== CD630_18930 Oligonucleotide binding regulator, Clostridioides difficile [Q187K6] ==

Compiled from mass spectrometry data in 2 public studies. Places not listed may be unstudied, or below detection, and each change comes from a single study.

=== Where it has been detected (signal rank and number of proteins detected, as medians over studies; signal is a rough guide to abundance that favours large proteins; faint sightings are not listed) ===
cultured cells (Clostridioides difficile with Agathobacter rectalis) — #590 of 1700 (1 study)
cultured cells — #680 of 1700 (2 studies, 410 to 940)

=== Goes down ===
co-culture with Agathobacter rectalis vs mono-culture, in Clostridioides difficile 630 grown anaerobically in mGAM medium: 1.7× (n=4)